cdc42, Cell division control protein 42 homolog, Neurospora crassa

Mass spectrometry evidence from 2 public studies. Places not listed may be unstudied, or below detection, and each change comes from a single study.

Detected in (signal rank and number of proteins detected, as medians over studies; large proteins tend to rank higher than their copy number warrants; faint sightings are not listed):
* cultured cells — rank 1800 of 3600 (1 study)
* conidia — rank 2500 of 3600 (1 study)
* mycelium — rank 2500 of 3600 (1 study)